# CDH5 Cadherin-5 in Canis lupus [J9P669]

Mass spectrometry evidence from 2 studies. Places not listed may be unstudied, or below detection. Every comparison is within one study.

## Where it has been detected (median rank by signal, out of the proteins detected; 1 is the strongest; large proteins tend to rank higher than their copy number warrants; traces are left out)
  cerebrospinal fluid; #430 of 1000 (1 study)
  endothelial colony-forming cells; #1400 of 7200 (1 study)

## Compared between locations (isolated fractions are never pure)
  SEC fraction 3 (EV-enriched) vs intact CSF, in pooled cerebrospinal fluid from dogs: 10-fold lower (n=3)
  SEC fraction 3 vs SEC fraction 5, in pooled cerebrospinal fluid from dogs: 13-fold lower (n=3)